Cavia porcellus ACTN2 Uncharacterized protein [H0VPZ1]

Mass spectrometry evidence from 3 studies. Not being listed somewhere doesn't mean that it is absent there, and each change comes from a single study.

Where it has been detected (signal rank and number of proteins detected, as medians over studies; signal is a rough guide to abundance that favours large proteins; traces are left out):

sclera  #120 of 6100 (1 study)
cochlea  #360 of 1300 (1 study)
choroid  #1300 of 6700 (1 study)

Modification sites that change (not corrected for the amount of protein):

S574 phosphorylation (XP_005005298.1): aortic constriction plus isoproterenol heart failure vs sham control, in left ventricle free wall of guinea pig hearts: 1.3x higher (n=4)
T237 phosphorylation (XP_005005298.1): aortic constriction plus isoproterenol heart failure vs sham control, in left ventricle free wall of guinea pig hearts: 1.5x higher (n=4)